Glycine max GLYMA_13G258500 (peptidylprolyl isomerase) [K7M1X9]

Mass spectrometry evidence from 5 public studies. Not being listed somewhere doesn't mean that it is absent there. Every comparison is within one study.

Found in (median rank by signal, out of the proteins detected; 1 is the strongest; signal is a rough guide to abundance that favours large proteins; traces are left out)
* radicle  #310 of 3100 (1 study)
* seed  #380 of 3500 (1 study)
* tofu  #410 of 1300 (1 study)
* miso (microbial community with Glycine max)  #440 of 1200 (1 study)
* tempeh (microbial community with Glycine max)  #460 of 1100 (1 study)
* alternative protein food  #960 of 4300 (1 study)
* leaf  #2000 of 7200 (1 study)